Macaca mulatta NDUFB8 (NADH dehydrogenase [ubiquinone] 1 beta subcomplex subunit 8, mitochondrial)

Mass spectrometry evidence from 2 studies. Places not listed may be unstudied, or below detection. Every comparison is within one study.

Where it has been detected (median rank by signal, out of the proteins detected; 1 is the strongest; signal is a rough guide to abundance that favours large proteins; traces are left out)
heart [#280 of 3300 (1 study)]
hippocampus [#510 of 5800 (1 study)]
skeletal muscle [#330 of 2000 (1 study)]
supramarginal gyrus [#600 of 6200 (1 study)]
superior temporal gyrus [#660 of 6000 (1 study)]
hypothalamus [#720 of 6100 (1 study)]
kidney [#720 of 5900 (1 study)]
thymus [#860 of 6800 (1 study)]
pancreas [#770 of 5300 (1 study)]
adrenal gland [#960 of 7100 (1 study)]
primary visual cortex [#410 of 1200 (1 study)]
duodenum [#920 of 5900 (1 study)]
cecum [#1100 of 6500 (1 study)]
dorsolateral prefrontal cortex [#480 of 1100 (1 study)]
stomach [#1300 of 6600 (1 study)]
pituitary gland [#1300 of 7200 (1 study)]
ileocecum [#1200 of 5300 (1 study)]
entorhinal cortex [#580 of 1300 (1 study)]
frontal pole [#1300 of 6000 (1 study)]
skin of back [#1300 of 5300 (1 study)]
facial skin [#1100 of 3400 (1 study)]
liver [#1500 of 4900 (1 study)]
lung [#1700 of 6200 (1 study)]
spleen [#1800 of 6400 (1 study)]
carotid artery [#1600 of 4500 (1 study)]
aortic arch [#1700 of 4800 (1 study)]
thyroid gland [#1700 of 5000 (1 study)]
fallopian tube [#2100 of 6400 (1 study)]
ovary [#2000 of 4400 (1 study)]
femoral artery [#2000 of 3500 (1 study)]
uterus [#2500 of 4800 (1 study)]